Double-stranded RNA-binding protein Staufen homolog 1 (STAU1) in Homo sapiens [O95793] (entries 1 to 226 of 905)

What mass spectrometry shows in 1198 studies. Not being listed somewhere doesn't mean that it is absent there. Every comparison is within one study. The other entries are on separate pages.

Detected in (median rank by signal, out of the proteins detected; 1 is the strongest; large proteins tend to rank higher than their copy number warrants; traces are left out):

• NCI-H929 cells [no. 170 of 8500 (1 study)]
• 1321N1 cells [no. 210 of 11000 (1 study)]
• Huh7 cells (Homo sapiens with MERS coronavirus) [no. 230 of 6900 (1 study)]
• cultured breast cell line [no. 310 of 6900 (1 study)]
• JJN-3 cells [no. 350 of 8400 (1 study)]
• RD cells (Homo sapiens with Enterovirus A71) [no. 200 of 2600 (1 study)]
• aortic smooth muscle cells [no. 310 of 5300 (1 study)]
• C-28/I2 cells [no. 290 of 3800 (1 study)]
• urothelial tumoroids [no. 300 of 3800 (1 study)]
• LM2 cells [no. 420 of 7400 (1 study)]
• urothelial tumor cells [no. 310 of 3700 (1 study)]
• Flp-In T-REx 293 cells [no. 480 of 8300 (1 study)]
• AC16 cells (Homo sapiens with Severe acute respiratory syndrome coronavirus 2) [no. 340 of 4400 (1 study)]
• Huh7 cells (Homo sapiens with Severe acute respiratory syndrome coronavirus 2) [no. 430 of 5900 (2 studies, 420 to 450)]
• SK-MEL-28 cells [no. 480 of 7000 (2 studies, 320 to 650)]
• TIG-3 cells [no. 480 of 6700 (1 study)]
• PNT1A cells [no. 440 of 5300 (1 study)]
• BT-474 cells [no. 460 of 5800 (4 studies, 140 to 700)]
• HUVEC-CS cells [no. 470 of 5900 (1 study)]
• EA.hy926 cells [no. 550 of 7900 (2 studies, 510 to 590)]
• RC-K8 cells [no. 570 of 7800 (1 study)]
• 293T cells (Homo sapiens with Severe acute respiratory syndrome coronavirus 2) [no. 580 of 7600 (1 study)]
• Huh7 cells (Homo sapiens with SARS coronavirus) [no. 540 of 6500 (1 study)]
• LS1034 cells [no. 610 of 7900 (1 study)]
• SU.86.86 cells [no. 610 of 7900 (1 study)]
• luminal progenitor cells [no. 540 of 5800 (1 study)]
• Caco-2 cells (Homo sapiens with Severe acute respiratory syndrome coronavirus 2) [no. 510 of 5100 (4 studies, 380 to 870)]
• fibroblasts (Homo sapiens with human cytomegalovirus) [no. 590 of 6600 (1 study)]
• SK-N-SH cells (Homo sapiens with Severe acute respiratory syndrome coronavirus 2) [no. 490 of 4600 (1 study)]
• SNU-C5 cells (Homo sapiens with Escherichia coli) [no. 690 of 9100 (1 study)]
• OCI-Ly1 cells [no. 650 of 7900 (1 study)]
• SNU-C5 cells [no. 670 of 8000 (1 study)]
• pancreatic cancer cell lines [no. 450 of 3500 (1 study)]
• Hs 578T cells [no. 590 of 5800 (1 study)]
• Calu-3 cells [no. 680 of 7400 (2 studies, 570 to 790)]
• RKO cells [no. 580 of 5200 (9 studies, middle half 510 to 800)]
• SiHa cells (Homo sapiens with Human papillomavirus type 16) [no. 500 of 3900 (1 study)]
• A549-hACE2 cells (Homo sapiens with Severe acute respiratory syndrome coronavirus 2) [no. 650 of 6700 (1 study)]
• GP2d cells [no. 630 of 6200 (1 study)]
• A549-hACE2 cells [no. 660 of 6700 (1 study)]
• Calu-3 cells (Homo sapiens with Severe acute respiratory syndrome coronavirus 2) [no. 700 of 7400 (4 studies, 390 to 1400)]
• trophectoderm-like cells [no. 760 of 8600 (1 study)]
• SKOV3-IP1 cells [no. 650 of 6300 (1 study)]
• MAST109 cells [no. 770 of 8700 (1 study)]
• HMC3 cells [no. 750 of 8100 (2 studies, 680 to 810)]
• renal proximal tubular epithelial cells (Homo sapiens with BK polyomavirus) [no. 730 of 7500 (1 study)]
• HLE-B3 cells [no. 580 of 4600 (1 study)]
• OECM-1 cells [no. 690 of 6700 (1 study)]
• Mast97 cells [no. 790 of 8700 (1 study)]
• Purkinje cells [no. 500 of 3400 (1 study)]
• renal proximal tubular epithelial cells [no. 740 of 7500 (1 study)]
• Hep3B2.1-7 cells [no. 690 of 6600 (1 study)]
• MCF7 and T47D cells [no. 760 of 7400 (1 study)]
• BeWo b30 cells [no. 560 of 4000 (1 study)]
• NCI-H1568 cells [no. 750 of 7200 (1 study)]
• iPSC-derived neural cells [no. 820 of 8300 (1 study)]
• COR-L24 cells [no. 830 of 8500 (1 study)]
• KM12L4a cells [no. 680 of 5600 (1 study)]
• urothelial cells [no. 790 of 7500 (1 study)]
• HT-29 cells [no. 770 of 7100 (6 studies, 600 to 1200)]
• LS180 cells [no. 950 of 11000 (1 study)]
• urothelial cells (Homo sapiens with BK polyomavirus) [no. 790 of 7500 (1 study)]
• MFM223 and MDA-MB-231 cells [no. 760 of 6900 (1 study)]
• KCNR cells [no. 870 of 8700 (1 study)]
• HFFF-TERT fibroblasts (Homo sapiens with Human betaherpesvirus 5) [no. 780 of 7000 (2 studies, 400 to 1200)]
• PSN1 cells [no. 880 of 8900 (1 study)]
• SW480 cells [no. 760 of 6500 (9 studies, middle half 530 to 1000)]
• HEK293A cells [no. 630 of 4400 (1 study)]
• HBEC3-KT cells [no. 640 of 4600 (1 study)]
• testis [no. 730 of 5700 (1 study)]
• ERα-CALUX cells [no. 660 of 4700 (1 study)]
• hTERT RPE-1 cells [no. 840 of 7100 (3 studies, 820 to 1500)]
• T-REx-293 cells [no. 830 of 7100 (2 studies, 500 to 1200)]
• MDA-MB-468 cells [no. 740 of 5600 (5 studies, 540 to 1400)]
• embryoid bodies [no. 850 of 7200 (1 study)]
• SW480 and SW620 cells [no. 610 of 3700 (1 study)]
• cervical squamous cell carcinoma cells [no. 810 of 6300 (1 study)]
• SNU-423 cells [no. 820 of 6600 (1 study)]
• BT-20 cells [no. 790 of 6000 (2 studies, 460 to 1100)]
• SW1463 cells [no. 950 of 8600 (1 study)]
• GAMG cells [no. 850 of 7000 (2 studies, 780 to 920)]
• U-87 MG cells [no. 880 of 7400 (3 studies, 770 to 1200)]
• cancer cell lines [no. 850 of 6900 (2 studies, 740 to 970)]
• HCCLM3 cells [no. 790 of 5800 (1 study)]
• Flp-In 293 cells [no. 900 of 7700 (1 study)]
• SK-BR-3 cells [no. 770 of 5600 (3 studies, 640 to 1100)]
• HEK293 Flp-In cells [no. 960 of 8400 (1 study)]
• breast cell lines [no. 510 of 2300 (1 study)]
• stem cell-derived cerebral organoids [no. 800 of 5600 (1 study)]
• H1299 cells [no. 920 of 7300 (3 studies, 880 to 930)]
• T24 cells [no. 710 of 4400 (4 studies, 450 to 840)]
• A375 cells [no. 830 of 5800 (15 studies, middle half 620 to 970)]
• SCC13 cells [no. 720 of 4400 (1 study)]
• HepG2 cells [no. 860 of 6000 (20 studies, middle half 700 to 980)]
• osteosarcoma cells [no. 930 of 7100 (1 study)]
• NCI-H23 cells [no. 820 of 5400 (2 studies, 520 to 1100)]
• HFFF2 cells (Homo sapiens with Human betaherpesvirus 5) [no. 920 of 6800 (1 study)]
• MDA-MB-231-LM2 cells [no. 840 of 5600 (1 study)]
• pancreatic cancer cells [no. 890 of 6300 (3 studies, 560 to 1500)]
• gastric cancer cell lines [no. 980 of 7500 (1 study)]
• MNT-1 cells [no. 860 of 5800 (2 studies, 850 to 870)]
• KYSE-270 cells [no. 1000 of 8300 (1 study)]
• HFFF-TERT fibroblasts [no. 960 of 6900 (2 studies, 890 to 1000)]
• Huh7 cells [no. 930 of 6500 (14 studies, middle half 590 to 1500)]
• A549 cells (Homo sapiens with Simian adenovirus Y25 with Severe acute respiratory syndrome coronavirus 2) [no. 930 of 6400 (1 study)]
• UM-UC-3 cells [no. 750 of 4100 (2 studies, 670 to 830)]
• LGG275 astrocytoma cells [no. 850 of 5300 (1 study)]
• OVCAR-3 cells [no. 1000 of 7300 (3 studies, 840 to 2100)]
• HFFF-TERT fibroblasts (Homo sapiens with Vaccinia virus) [no. 990 of 6900 (2 studies, 950 to 1000)]
• ovarian clear cell carcinoma cells [no. 930 of 6100 (1 study)]
• fibroblasts (Homo sapiens with Murine respirovirus) [no. 1000 of 7300 (1 study)]
• LNCaP AI cells [no. 980 of 6700 (1 study)]
• mammary xenograft tumor (Homo sapiens with Mus musculus) [no. 1100 of 8100 (1 study)]
• GSC456 glioblastoma stem cells [no. 1000 of 7000 (1 study)]
• lymphoma cell lines [no. 1100 of 9100 (1 study)]
• MD55A3 cells [no. 1000 of 7700 (1 study)]
• HaCaT cells (Homo sapiens with Human alphaherpesvirus 1) [no. 920 of 5800 (1 study)]
• 293T cells [no. 880 of 5400 (2 studies, 580 to 1200)]
• Panc 10.05 cells [no. 890 of 5500 (1 study)]
• N/TERT keratinocytes [no. 830 of 4700 (1 study)]
• AGS cells [no. 880 of 5300 (3 studies, 760 to 1100)]
• OVCAR-8 cells [no. 940 of 6000 (3 studies, 760 to 2400)]
• kidney tubular epithelial cells [no. 1200 of 9200 (1 study)]
• VL-17A cells [no. 950 of 6100 (1 study)]
• HFE145 cells [no. 590 of 2400 (1 study)]
• BT-549 cells [no. 940 of 5900 (4 studies, 580 to 1600)]
• SQ20B cells [no. 700 of 3200 (1 study)]
• colon cancer cells [no. 970 of 6100 (1 study)]
• low-grade serous ovarian carcinoma cell lines [no. 920 of 5500 (1 study)]
• glioma stem cells [no. 910 of 5300 (2 studies, 760 to 1100)]
• NCI-H838 cells [no. 700 of 3100 (1 study)]
• DU145 cells [no. 990 of 6200 (2 studies, 810 to 1200)]
• HepAD38 cells [no. 830 of 4400 (1 study)]
• TT cells [no. 1100 of 8100 (1 study)]
• fibroblasts (Homo sapiens with Human betaherpesvirus 5) [no. 1000 of 6900 (1 study)]
• MEL202 R625G-DEG cells [no. 1100 of 7900 (1 study)]
• PC-3 cells [no. 910 of 5200 (9 studies, middle half 790 to 1700)]
• A1847 cells [no. 840 of 4400 (1 study)]
• QBI-293 cells [no. 1100 of 7000 (1 study)]
• tumor pericytes [no. 950 of 5600 (1 study)]
• A-498 cells [no. 930 of 5300 (2 studies, 720 to 1100)]
• bladder cancer cell lines [no. 890 of 4900 (1 study)]
• NT2-D1 cells [no. 890 of 4800 (1 study)]
• H441 cells [no. 1100 of 7600 (3 studies, 1100 to 1400)]
• dermal microvascular endothelial cells [no. 1100 of 6700 (2 studies, 660 to 1400)]
• HK-2 cells (Homo sapiens with Severe acute respiratory syndrome coronavirus 2) [no. 850 of 4300 (1 study)]
• giant cell tumor of bone cells [no. 1100 of 7000 (1 study)]
• EGI-1 cells [no. 1000 of 5800 (1 study)]
• A375R cells [no. 990 of 5600 (1 study)]
• embryonic stem cells [no. 1100 of 7100 (6 studies, 440 to 2300)]
• ABC-1 cells [no. 760 of 3300 (1 study)]
• U2OS cells [no. 930 of 5000 (19 studies, middle half 620 to 1200)]
• SCC61 cells [no. 760 of 3300 (1 study)]
• SW1990 cells [no. 1100 of 7000 (1 study)]
• A549 cells (Homo sapiens with Severe acute respiratory syndrome coronavirus 2) [no. 840 of 4100 (4 studies, 760 to 1500)]
• KURAMOCHI cells [no. 940 of 5100 (1 study)]
• NALM-6 cells [no. 1200 of 8100 (1 study)]
• HEK293T cells [no. 960 of 5300 (46 studies, middle half 800 to 1400)]
• WPMY-1 cells [no. 740 of 3100 (1 study)]
• induced pluripotent stem cells [no. 1100 of 7000 (20 studies, middle half 860 to 1400)]
• SK-MEL-2 cells [no. 1100 of 6600 (1 study)]
• HCT116 cells [no. 980 of 5300 (33 studies, middle half 830 to 1300)]
• NCM460 cells [no. 490 of 1300 (1 study)]
• 451Lu cells [no. 850 of 4000 (1 study)]
• SK-OV-3 cells [no. 790 of 3400 (6 studies, 320 to 1300)]
• SUIT-2.028 cells [no. 570 of 1700 (1 study)]
• Caco-2 cells [no. 920 of 4500 (7 studies, 420 to 3700)]
• prostate tumor orthograft (Homo sapiens with Mus musculus) [no. 740 of 3000 (1 study)]
• hESC-derived organoids [no. 1200 of 7200 (1 study)]
• synovial fibroblasts [no. 880 of 4100 (2 studies, 430 to 1300)]
• blastocyst [no. 1100 of 5800 (1 study)]
• DKFZ-BT66 cells [no. 1100 of 5700 (1 study)]
• KM12 cells [no. 1000 of 5500 (2 studies, 500 to 1600)]
• H4 cells [no. 1000 of 5100 (1 study)]
• SNU-387 cells [no. 1100 of 6300 (2 studies, 1000 to 1200)]
• MRC-5 cells (Homo sapiens with Simian adenovirus Y25 with Severe acute respiratory syndrome coronavirus 2) [no. 1100 of 5900 (1 study)]
• fibroblasts [no. 1100 of 5700 (6 studies, 960 to 1500)]
• K029A cells [no. 1100 of 6600 (1 study)]
• BLM cells [no. 1200 of 7700 (1 study)]
• A549 cells [no. 1100 of 6200 (31 studies, middle half 900 to 1400)]
• MCF7 cells [no. 920 of 4200 (33 studies, middle half 720 to 1200)]
• 1BR3-hTERT cells [no. 1200 of 7400 (1 study)]
• MIA PaCa-2 cells [no. 1000 of 5100 (13 studies, middle half 740 to 1100)]
• SEM cells [no. 1300 of 8100 (1 study)]
• BJ-5ta cells [no. 1200 of 6400 (1 study)]
• iPSC-derived astrocytes (Homo sapiens with JC polyomavirus) [no. 1300 of 7600 (1 study)]
• D283 Med cells [no. 1400 of 9600 (1 study)]
• kidney endothelial cells [no. 1300 of 8500 (1 study)]
• iPSC-derived cardioids [no. 980 of 4600 (1 study)]
• SCaBER cells [no. 1100 of 5400 (1 study)]
• germinal vesicle oocytes [no. 1100 of 6000 (1 study)]
• brain endothelial cells [no. 1300 of 8500 (1 study)]
• astrocytes (Homo sapiens with Severe acute respiratory syndrome coronavirus 2) [no. 1100 of 5600 (1 study)]
• JHOC-5 cells [no. 1200 of 6900 (2 studies, 1100 to 1300)]
• induced neurons [no. 1100 of 5900 (5 studies, 710 to 2100)]
• A431/CCKBR cells [no. 870 of 3500 (1 study)]
• HFF-1 cells (Homo sapiens with Human betaherpesvirus 5) [no. 1000 of 5100 (1 study)]
• WM239A cells [no. 1200 of 7200 (1 study)]
• pericytes (Homo sapiens with Human immunodeficiency virus 1 with Severe acute respiratory syndrome coronavirus 2) [no. 1200 of 6500 (1 study)]
• MRC-5 cells [no. 1000 of 4700 (2 studies, 850 to 1200)]
• HPDE cells [no. 750 of 2500 (1 study)]
• keratinocytes [no. 970 of 4200 (4 studies, 560 to 2100)]
• Patu-T cells [no. 780 of 2800 (1 study)]
• SW620 cells [no. 1100 of 5000 (6 studies, 810 to 1600)]
• astrocytes (Homo sapiens with Human immunodeficiency virus 1 with Severe acute respiratory syndrome coronavirus 2) [no. 1100 of 5600 (1 study)]
• HPAC cells [no. 980 of 4300 (2 studies, 890 to 1100)]
• MDA-MB-231 cells [no. 1000 of 4600 (36 studies, middle half 800 to 1200)]
• LN-229 cells [no. 800 of 2900 (1 study)]
• MelJuSo cells [no. 1100 of 5000 (2 studies, 710 to 1400)]
• lung endothelial cells [no. 1400 of 8500 (1 study)]
• naive pluripotent stem cells [no. 990 of 4300 (1 study)]
• BPH1 cells [no. 600 of 1600 (1 study)]
• Expi293F cells [no. 880 of 3400 (1 study)]
• NIH:OVCAR-3 cells [no. 1100 of 4900 (1 study)]
• T47D cells [no. 990 of 4300 (8 studies, middle half 780 to 1200)]
• A549 cells (Homo sapiens with Influenza B virus) [no. 1100 of 5300 (1 study)]
• pericytes (Homo sapiens with Severe acute respiratory syndrome coronavirus 2) [no. 1200 of 6500 (1 study)]
• T-ALL cells [no. 1100 of 4800 (2 studies, 840 to 1300)]
• HPAF-II cells [no. 800 of 2700 (3 studies, 750 to 1200)]
• ECRF24 cells [no. 890 of 3300 (1 study)]
• Hs 766T cells [no. 760 of 2400 (2 studies, 710 to 800)]
• NCI-H1975 cells [no. 1100 of 5500 (2 studies, 940 to 1400)]
• SK-MEL-147 cells [no. 1400 of 8000 (1 study)]
• IGROV1 cells [no. 1100 of 5200 (1 study)]
• HEK293 cells [no. 1200 of 5700 (50 studies, middle half 850 to 1500)]
• N/TERT-1 keratinocytes [no. 1300 of 6900 (1 study)]